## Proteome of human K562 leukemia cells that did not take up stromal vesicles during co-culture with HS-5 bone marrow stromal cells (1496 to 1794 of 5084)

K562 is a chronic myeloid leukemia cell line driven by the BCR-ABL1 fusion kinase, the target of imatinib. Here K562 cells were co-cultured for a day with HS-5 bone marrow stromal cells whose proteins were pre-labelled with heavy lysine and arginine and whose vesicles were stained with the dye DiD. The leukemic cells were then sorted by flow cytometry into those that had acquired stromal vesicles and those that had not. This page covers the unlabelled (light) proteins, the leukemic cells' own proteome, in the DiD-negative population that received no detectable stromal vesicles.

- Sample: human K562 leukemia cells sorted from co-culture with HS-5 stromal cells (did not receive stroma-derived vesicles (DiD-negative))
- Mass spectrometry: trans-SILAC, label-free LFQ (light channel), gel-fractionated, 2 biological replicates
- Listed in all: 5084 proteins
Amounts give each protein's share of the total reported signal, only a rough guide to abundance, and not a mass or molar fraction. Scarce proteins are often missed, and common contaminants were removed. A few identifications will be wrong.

1496. ANKRD28 Serine/threonine-protein phosphatase 6 regulatory ankyrin repeat subunit A | 82 ppm
1497. SNRPF Small nuclear ribonucleoprotein F | 82 ppm
1498. TOMM22 Mitochondrial import receptor subunit TOM22 homolog | 82 ppm
1499. PRIM1 DNA primase small subunit | 82 ppm
1500. GTF3C5 General transcription factor 3C polypeptide 5 | 81 ppm
1501. PRMT3 Protein arginine N-methyltransferase 3 | 81 ppm
1502. STAT5B Signal transducer and activator of transcription 5B | 81 ppm
1503. DCXR L-xylulose reductase | 81 ppm
1504. ABCB10 ATP-binding cassette sub-family B member 10, mitochondrial | 81 ppm
1505. YBX1 Y-box-binding protein 1 | 81 ppm
1506. ABCB7 Iron-sulfur clusters transporter ABCB7, mitochondrial | 81 ppm
1507. NAP1L4 Nucleosome assembly protein 1-like 4 | 81 ppm
1508. TRAM1 Translocating chain-associated membrane protein 1 | 81 ppm
1509. PANK4 4'-phosphopantetheine phosphatase | 81 ppm
1510. TRAPPC3 Trafficking protein particle complex subunit 3 | 81 ppm
1511. STOM Stomatin | 81 ppm
1512. VPS35L VPS35 endosomal protein-sorting factor-like | 81 ppm
1513. DNAJC9 DnaJ homolog subfamily C member 9 | 80 ppm
1514. LYAR Cell growth-regulating nucleolar protein | 80 ppm
1515. COPZ1 Coatomer subunit zeta-1 | 80 ppm
1516. HSDL1 Inactive hydroxysteroid dehydrogenase-like protein 1 | 80 ppm
1517. NPC1 NPC intracellular cholesterol transporter 1 | 80 ppm
1518. PITHD1 PITH domain-containing protein 1 | 79 ppm
1519. BST2 Bone marrow stromal antigen 2 | 79 ppm
1520. SBNO1 Protein strawberry notch homolog 1 | 79 ppm
1521. DDX41 Probable ATP-dependent RNA helicase DDX41 | 79 ppm
1522. RNH1 Ribonuclease inhibitor | 79 ppm
1523. LSM6 U6 snRNA-associated Sm-like protein LSm6 | 79 ppm
1524. SLC12A2 Solute carrier family 12 member 2 | 79 ppm
1525. UBE2D2 Ubiquitin-conjugating enzyme E2 D2 | 79 ppm
1526. RCL1 RNA 3'-terminal phosphate cyclase-like protein | 79 ppm
1527. TXNDC17 Thioredoxin domain-containing protein 17 | 78 ppm
1528. UBAP2L Ubiquitin-associated protein 2-like | 78 ppm
1529. PPT1 Palmitoyl-protein thioesterase 1 | 78 ppm
1530. SNX6 Sorting nexin-6 | 78 ppm
1531. SEPTIN9 Septin-9 | 78 ppm
1532. LIG1 DNA ligase 1 | 78 ppm
1533. TRMT2A tRNA (uracil-5-)-methyltransferase homolog A | 78 ppm
1534. PUS1 Pseudouridylate synthase 1 homolog | 77 ppm
1535. MCMBP Mini-chromosome maintenance complex-binding protein | 77 ppm
1536. DERL1 Derlin-1 | 77 ppm
1537. SYPL1 Synaptophysin-like protein 1 | 77 ppm, seen in 1 of 2
1538. PDXK Pyridoxal kinase | 77 ppm
1539. NOP2 28S rRNA (cytosine(4447)-C(5))-methyltransferase | 77 ppm
1540. PPME1 Protein phosphatase methylesterase 1 | 77 ppm
1541. TRIP12 E3 ubiquitin-protein ligase TRIP12 | 77 ppm
1542. ELP3 Elongator complex protein 3 | 77 ppm
1543. ARHGEF1 Rho guanine nucleotide exchange factor 1 | 77 ppm
1544. NOP14 Nucleolar protein 14 | 77 ppm
1545. LAMTOR1 Ragulator complex protein LAMTOR1 | 77 ppm
1546. CLCN7 H(+)/Cl(-) exchange transporter 7 | 77 ppm
1547. SEPTIN11 Septin-11 | 76 ppm
1548. DPM1 Dolichol-phosphate mannosyltransferase subunit 1 | 76 ppm
1549. CLCN3 H(+)/Cl(-) exchange transporter 3 | 76 ppm
1550. PRPF3 U4/U6 small nuclear ribonucleoprotein Prp3 | 76 ppm
1551. CSTB Cystatin-B | 76 ppm
1552. CBX3 Chromobox protein homolog 3 | 76 ppm
1553. KIF11 Kinesin-like protein KIF11 | 76 ppm
1554. TMEM201 Transmembrane protein 201 | 75 ppm
1555. SORT1 Sortilin | 75 ppm
1556. SNAP29 Synaptosomal-associated protein 29 | 75 ppm
1557. UBE3C Ubiquitin-protein ligase E3C | 75 ppm
1558. SCAMP2 Secretory carrier-associated membrane protein 2 | 75 ppm
1559. HNRNPH2 Heterogeneous nuclear ribonucleoprotein H2 | 75 ppm
1560. CDK5 Cyclin-dependent kinase 5 | 75 ppm
1561. PCBD1 Pterin-4-alpha-carbinolamine dehydratase | 75 ppm
1562. CRTAP Cartilage-associated protein | 75 ppm
1563. TUBB4A Tubulin beta-4A chain | 74 ppm
1564. DHX29 ATP-dependent RNA helicase DHX29 | 74 ppm
1565. CLCC1 Chloride channel CLIC-like protein 1 | 74 ppm
1566. ZC3H6 Zinc finger CCCH domain-containing protein 6 | 74 ppm
1567. SCYL2 SCY1-like protein 2 | 74 ppm
1568. RAP1GDS1 Rap1 GTPase-GDP dissociation stimulator 1 | 74 ppm
1569. CSNK1A1 Casein kinase I isoform alpha | 74 ppm
1570. CNOT9 CCR4-NOT transcription complex subunit 9 | 74 ppm
1571. SDF4 45 kDa calcium-binding protein | 74 ppm
1572. AP3M1 AP-3 complex subunit mu-1 | 74 ppm
1573. BRAT1 Integrator complex assembly factor BRAT1 | 74 ppm
1574. TMX3 Protein disulfide-isomerase TMX3 | 73 ppm
1575. MRPL46 Large ribosomal subunit protein mL46 | 73 ppm
1576. SDF2L1 Stromal cell-derived factor 2-like protein 1 | 73 ppm
1577. AIMP2 Aminoacyl tRNA synthase complex-interacting multifunctional protein 2 | 73 ppm
1578. ATAD3B ATPase family AAA domain-containing protein 3B | 73 ppm
1579. CALU Calumenin | 73 ppm
1580. COX6C Cytochrome c oxidase subunit 6C | 73 ppm
1581. NOL10 Nucleolar protein 10 | 73 ppm
1582. WDR18 WD repeat-containing protein 18 | 73 ppm
1583. TPP1 Tripeptidyl-peptidase 1 | 73 ppm
1584. PABPN1 Polyadenylate-binding protein 2 | 73 ppm
1585. PPP4R3A Serine/threonine-protein phosphatase 4 regulatory subunit 3A | 73 ppm
1586. PAPOLA Poly(A) polymerase alpha | 72 ppm
1587. NUP43 Nucleoporin Nup43 | 72 ppm
1588. G3BP2 Ras GTPase-activating protein-binding protein 2 | 72 ppm
1589. BAZ1A Bromodomain adjacent to zinc finger domain protein 1A | 72 ppm
1590. NDUFA13 NADH dehydrogenase [ubiquinone] 1 alpha subcomplex subunit 13 | 72 ppm
1591. PPP2R5C Serine/threonine-protein phosphatase 2A 56 kDa regulatory subunit gamma isoform | 72 ppm
1592. MRPL1 Large ribosomal subunit protein uL1m | 72 ppm
1593. BCS1L Mitochondrial chaperone BCS1 | 72 ppm
1594. PPWD1 Peptidylprolyl isomerase domain and WD repeat-containing protein 1 | 72 ppm
1595. LYPLA2 Acyl-protein thioesterase 2 | 72 ppm
1596. OXCT1 Succinyl-CoA:3-ketoacid coenzyme A transferase 1, mitochondrial | 72 ppm
1597. PRP4K Serine/threonine-protein kinase PRP4 homolog | 72 ppm
1598. SNRPA1 U2 small nuclear ribonucleoprotein A' | 72 ppm
1599. RAP2C Ras-related protein Rap-2c | 72 ppm
1600. RAD23B UV excision repair protein RAD23 homolog B | 72 ppm
1601. SRI Sorcin | 72 ppm
1602. NKRF NF-kappa-B-repressing factor | 71 ppm
1603. ANO10 Anoctamin-10 | 71 ppm
1604. RAP2B Ras-related protein Rap-2b | 71 ppm
1605. VAT1 Synaptic vesicle membrane protein VAT-1 homolog | 71 ppm
1606. SF3B6 Splicing factor 3B subunit 6 | 71 ppm
1607. VPS45 Vacuolar protein sorting-associated protein 45 | 71 ppm
1608. SUCLA2 Succinate--CoA ligase [ADP-forming] subunit beta, mitochondrial | 70 ppm
1609. NCAPH Condensin complex subunit 2 | 70 ppm
1610. SEC13 Protein SEC13 homolog | 70 ppm
1611. HNRNPLL Heterogeneous nuclear ribonucleoprotein L-like | 70 ppm
1612. DCTN2 Dynactin subunit 2 | 70 ppm
1613. PRPS2 Ribose-phosphate pyrophosphokinase 2 | 70 ppm
1614. JAGN1 Protein jagunal homolog 1 | 70 ppm
1615. VPS33A Vacuolar protein sorting-associated protein 33A | 70 ppm
1616. FLII Protein flightless-1 homolog | 70 ppm
1617. EMG1 Ribosomal RNA small subunit methyltransferase NEP1 | 70 ppm
1618. CNOT10 CCR4-NOT transcription complex subunit 10 | 70 ppm
1619. AIMP1 Aminoacyl tRNA synthase complex-interacting multifunctional protein 1 | 70 ppm
1620. PCID2 PCI domain-containing protein 2 | 70 ppm
1621. SGTA Small glutamine-rich tetratricopeptide repeat-containing protein alpha | 70 ppm
1622. NUMA1 Nuclear mitotic apparatus protein 1 | 70 ppm
1623. ARMC6 Armadillo repeat-containing protein 6 | 70 ppm
1624. WDR5 WD repeat-containing protein 5 | 70 ppm
1625. EPPK1 Epiplakin | 69 ppm
1626. MCU Calcium uniporter protein, mitochondrial | 69 ppm
1627. MTX2 Metaxin-2 | 69 ppm
1628. CHP1 Calcineurin B homologous protein 1 | 69 ppm
1629. DDX50 ATP-dependent RNA helicase DDX50 | 69 ppm
1630. GALNT7 N-acetylgalactosaminyltransferase 7 | 69 ppm
1631. PSME1 Proteasome activator complex subunit 1 | 69 ppm
1632. HNRNPDL Heterogeneous nuclear ribonucleoprotein D-like | 69 ppm
1633. PPP6R3 Serine/threonine-protein phosphatase 6 regulatory subunit 3 | 69 ppm
1634. PPP1CC Serine/threonine-protein phosphatase PP1-gamma catalytic subunit | 69 ppm
1635. CTSA Lysosomal protective protein | 69 ppm
1636. DDX42 ATP-dependent RNA helicase DDX42 | 69 ppm
1637. CDK9 Cyclin-dependent kinase 9 | 69 ppm
1638. TRMT1 tRNA (guanine(26)-N(2))-dimethyltransferase | 69 ppm
1639. PPA2 Inorganic pyrophosphatase 2, mitochondrial | 69 ppm
1640. MFSD1 Lysosomal dipeptide transporter MFSD1 | 69 ppm
1641. NDUFA10 NADH dehydrogenase [ubiquinone] 1 alpha subcomplex subunit 10, mitochondrial | 69 ppm
1642. WASHC4 WASH complex subunit 4 | 69 ppm
1643. SLC37A4 Glucose-6-phosphate exchanger SLC37A4 | 68 ppm
1644. UTP25 U3 small nucleolar RNA-associated protein 25 homolog | 68 ppm
1645. PPP1R7 Protein phosphatase 1 regulatory subunit 7 | 68 ppm
1646. USP47 Ubiquitin carboxyl-terminal hydrolase 47 | 68 ppm
1647. AKR7A2 Aflatoxin B1 aldehyde reductase member 2 | 68 ppm
1648. SYVN1 E3 ubiquitin-protein ligase synoviolin | 68 ppm
1649. THOC3 THO complex subunit 3 | 68 ppm
1650. SLIRP SRA stem-loop-interacting RNA-binding protein, mitochondrial | 68 ppm
1651. MBNL1 Muscleblind-like protein 1 | 68 ppm
1652. TMCO1 Calcium load-activated calcium channel | 68 ppm
1653. ERO1A ERO1-like protein alpha | 68 ppm
1654. TARS2 Threonine--tRNA ligase, mitochondrial | 68 ppm
1655. MAT2B Methionine adenosyltransferase 2 subunit beta | 68 ppm
1656. CSK Tyrosine-protein kinase CSK | 68 ppm
1657. NEMF Ribosome quality control complex subunit NEMF | 67 ppm
1658. DIP2B Disco-interacting protein 2 homolog B | 67 ppm
1659. BCAS2 Pre-mRNA-splicing factor SPF27 | 67 ppm
1660. ARAF Serine/threonine-protein kinase A-Raf | 67 ppm
1661. VPS4A Vacuolar protein sorting-associated protein 4A | 67 ppm
1662. SKIC8 Superkiller complex protein 8 | 67 ppm
1663. CARS1 Cysteine--tRNA ligase, cytoplasmic | 66 ppm
1664. PELO Protein pelota homolog | 66 ppm
1665. PACSIN2 Protein kinase C and casein kinase substrate in neurons protein 2 | 66 ppm
1666. SPAG5 Sperm-associated antigen 5 | 66 ppm
1667. COG5 Conserved oligomeric Golgi complex subunit 5 | 66 ppm
1668. MGST2 Microsomal glutathione S-transferase 2 | 66 ppm
1669. CLPX ATP-dependent clpX-like chaperone, mitochondrial | 66 ppm
1670. CYP51A1 Lanosterol 14-alpha demethylase | 66 ppm
1671. EXOSC2 Exosome complex component RRP4 | 66 ppm
1672. CDC73 Parafibromin | 66 ppm
1673. CTH Cystathionine gamma-lyase | 66 ppm
1674. IDH3G Isocitrate dehydrogenase [NAD] subunit gamma, mitochondrial | 66 ppm
1675. HERC4 Probable E3 ubiquitin-protein ligase HERC4 | 66 ppm
1676. TOE1 Target of EGR1 protein 1 | 65 ppm
1677. TMEM30A Cell cycle control protein 50A | 65 ppm
1678. EXOC2 Exocyst complex component 2 | 65 ppm
1679. TBC1D15 TBC1 domain family member 15 | 65 ppm
1680. PPP6C Serine/threonine-protein phosphatase 6 catalytic subunit | 65 ppm
1681. SF3B4 Splicing factor 3B subunit 4 | 65 ppm
1682. GLYR1 Cytokine-like nuclear factor N-PAC | 65 ppm
1683. DDX24 ATP-dependent RNA helicase DDX24 | 65 ppm
1684. MRPS5 Small ribosomal subunit protein uS5m | 65 ppm
1685. ATR Serine/threonine-protein kinase ATR | 65 ppm
1686. TPMT Thiopurine S-methyltransferase | 65 ppm
1687. REXO2 Oligoribonuclease, mitochondrial | 65 ppm
1688. DBN1 Drebrin | 65 ppm
1689. OSBPL9 Oxysterol-binding protein-related protein 9 | 64 ppm
1690. SNX1 Sorting nexin-1 | 64 ppm
1691. EIF3G Eukaryotic translation initiation factor 3 subunit G | 64 ppm
1692. CMAS N-acylneuraminate cytidylyltransferase | 64 ppm
1693. NDUFB4 NADH dehydrogenase [ubiquinone] 1 beta subcomplex subunit 4 | 64 ppm
1694. ICMT Protein-S-isoprenylcysteine O-methyltransferase | 64 ppm
1695. ARL1 ADP-ribosylation factor-like protein 1 | 64 ppm
1696. RFT1 Man(5)GlcNAc(2)-PP-dolichol translocation protein RFT1 | 64 ppm
1697. POLR1A DNA-directed RNA polymerase I subunit RPA1 | 64 ppm
1698. TYK2 Non-receptor tyrosine-protein kinase TYK2 | 64 ppm
1699. TRIM25 E3 ubiquitin/ISG15 ligase TRIM25 | 64 ppm
1700. RAVER1 Ribonucleoprotein PTB-binding 1 | 64 ppm
1701. PSMD4 26S proteasome non-ATPase regulatory subunit 4 | 64 ppm
1702. RPL38 Large ribosomal subunit protein eL38 | 64 ppm
1703. AHCYL1/AHCYL2 S-adenosylhomocysteine hydrolase-like protein 1 | 64 ppm
1704. DHX37 Probable ATP-dependent RNA helicase DHX37 | 64 ppm
1705. ASH2L Set1/Ash2 histone methyltransferase complex subunit ASH2 | 64 ppm
1706. ERAL1 GTPase Era, mitochondrial | 63 ppm
1707. POLR1B DNA-directed RNA polymerase I subunit RPA2 | 63 ppm
1708. PSMG2 Proteasome assembly chaperone 2 | 63 ppm
1709. PPIH Peptidyl-prolyl cis-trans isomerase H | 63 ppm
1710. NIFK MKI67 FHA domain-interacting nucleolar phosphoprotein | 63 ppm
1711. TICAM2/TMED7 TIR domain-containing adapter molecule 2 | 63 ppm
1712. EXOC1 Exocyst complex component 1 | 63 ppm
1713. MT-ATP6 ATP synthase F(0) complex subunit a | 63 ppm
1714. GPAA1 GPI-anchor transamidase component GPAA1 | 62 ppm
1715. INTS7 Integrator complex subunit 7 | 62 ppm
1716. PITPNB Phosphatidylinositol transfer protein beta isoform | 62 ppm
1717. NDUFA4 Cytochrome c oxidase subunit NDUFA4 | 62 ppm
1718. DRG2 Developmentally-regulated GTP-binding protein 2 | 62 ppm
1719. AKT2 RAC-beta serine/threonine-protein kinase | 62 ppm
1720. UBR5 E3 ubiquitin-protein ligase UBR5 | 62 ppm
1721. CAMK2G Calcium/calmodulin-dependent protein kinase type II subunit gamma | 62 ppm
1722. QPRT Nicotinate-nucleotide pyrophosphorylase [carboxylating] | 62 ppm
1723. MRPS26 Small ribosomal subunit protein mS26 | 62 ppm
1724. CUL5 Cullin-5 | 61 ppm
1725. RPIA Ribose-5-phosphate isomerase | 61 ppm
1726. ZFR Zinc finger RNA-binding protein | 61 ppm
1727. POLR3A DNA-directed RNA polymerase III subunit RPC1 | 61 ppm
1728. KDM3B Lysine-specific demethylase 3B | 61 ppm
1729. CTU2 Cytoplasmic tRNA 2-thiolation protein 2 | 61 ppm
1730. TAF15 TATA-binding protein-associated factor 2N | 61 ppm
1731. ALG1 Chitobiosyldiphosphodolichol beta-mannosyltransferase | 61 ppm
1732. CUL4A Cullin-4A | 61 ppm
1733. TRIM33 E3 ubiquitin-protein ligase TRIM33 | 60 ppm
1734. USP48 Ubiquitin carboxyl-terminal hydrolase 48 | 60 ppm
1735. ASAH1 Acid ceramidase | 60 ppm
1736. BCR Breakpoint cluster region protein | 60 ppm
1737. PRKCI Protein kinase C iota type | 60 ppm
1738. CEPT1 Choline/ethanolaminephosphotransferase 1 | 60 ppm
1739. DCAF7 DDB1- and CUL4-associated factor 7 | 60 ppm
1740. RTCA RNA 3'-terminal phosphate cyclase | 60 ppm
1741. PRKAR1A cAMP-dependent protein kinase type I-alpha regulatory subunit | 60 ppm
1742. SEC24B Protein transport protein Sec24B | 60 ppm
1743. RAB3GAP1 Rab3 GTPase-activating protein catalytic subunit | 60 ppm
1744. TGM2 Protein-glutamine gamma-glutamyltransferase 2 | 60 ppm
1745. DCUN1D5 DCN1-like protein 5 | 60 ppm
1746. ATP6V0C V-type proton ATPase 16 kDa proteolipid subunit c | 60 ppm
1747. ANP32E Acidic leucine-rich nuclear phosphoprotein 32 family member E | 60 ppm
1748. UBA5 Ubiquitin-like modifier-activating enzyme 5 | 59 ppm
1749. CZIB CXXC motif containing zinc binding protein | 59 ppm
1750. EIF2D Eukaryotic translation initiation factor 2D | 59 ppm
1751. RAB18 Ras-related protein Rab-18 | 59 ppm
1752. UBE3A Ubiquitin-protein ligase E3A | 59 ppm
1753. MYL12A/MYL12B Myosin regulatory light chain 12A | 59 ppm
1754. GYPA Glycophorin-A | 59 ppm
1755. CDK6 Cyclin-dependent kinase 6 | 59 ppm
1756. PPM1F Protein phosphatase 1F | 59 ppm
1757. NDUFB11 NADH dehydrogenase [ubiquinone] 1 beta subcomplex subunit 11, mitochondrial | 59 ppm
1758. GRWD1 Glutamate-rich WD repeat-containing protein 1 | 59 ppm
1759. GNG5 Guanine nucleotide-binding protein G(I)/G(S)/G(O) subunit gamma-5 | 59 ppm
1760. INTS3 Integrator complex subunit 3 | 59 ppm
1761. RALB Ras-related protein Ral-B | 59 ppm
1762. GNL1 Guanine nucleotide-binding protein-like 1 | 59 ppm
1763. SF3B2 Splicing factor 3B subunit 2 | 59 ppm
1764. EXOC3 Exocyst complex component 3 | 59 ppm
1765. SOAT1 Sterol O-acyltransferase 1 | 59 ppm
1766. NLRP2 NACHT, LRR and PYD domains-containing protein 2 | 59 ppm
1767. KIAA2013 Uncharacterized protein KIAA2013 | 58 ppm
1768. NDUFV1 NADH dehydrogenase [ubiquinone] flavoprotein 1, mitochondrial | 58 ppm
1769. CNP 2',3'-cyclic-nucleotide 3'-phosphodiesterase | 58 ppm
1770. PKN1 Serine/threonine-protein kinase N1 | 58 ppm
1771. TTC4 Tetratricopeptide repeat protein 4 | 58 ppm
1772. UBE2O (E3-independent) E2 ubiquitin-conjugating enzyme | 58 ppm
1773. AP2A2 AP-2 complex subunit alpha-2 | 58 ppm
1774. VPS25 Vacuolar protein-sorting-associated protein 25 | 58 ppm
1775. POLE DNA polymerase epsilon catalytic subunit A | 58 ppm
1776. PRPF38A Pre-mRNA-splicing factor 38A | 58 ppm
1777. NELFCD Negative elongation factor C/D | 58 ppm
1778. CPT1A Carnitine O-palmitoyltransferase 1, liver isoform | 58 ppm
1779. PDCD5 Programmed cell death protein 5 | 58 ppm
1780. DIABLO Diablo IAP-binding mitochondrial protein | 58 ppm
1781. OPLAH 5-oxoprolinase | 58 ppm
1782. TOR3A Torsin-3A | 57 ppm
1783. PAIP1 Polyadenylate-binding protein-interacting protein 1 | 57 ppm
1784. CLASP1 CLIP-associating protein 1 | 57 ppm
1785. XPO6 Exportin-6 | 57 ppm
1786. NUTF2 Nuclear transport factor 2 | 57 ppm
1787. TRNT1 CCA tRNA nucleotidyltransferase 1, mitochondrial | 57 ppm
1788. SCARB1 Scavenger receptor class B member 1 | 57 ppm
1789. GATD3 Glutamine amidotransferase-like class 1 domain-containing protein 3, mitochondrial | 57 ppm
1790. TBL2 Transducin beta-like protein 2 | 57 ppm
1791. METAP2 Methionine aminopeptidase 2 | 57 ppm
1792. PIK3R4 Phosphoinositide 3-kinase regulatory subunit 4 | 57 ppm
1793. H3BN98 40S ribosomal protein S15a | 57 ppm
1794. SUCLG1 Succinate--CoA ligase [ADP/GDP-forming] subunit alpha, mitochondrial | 57 ppm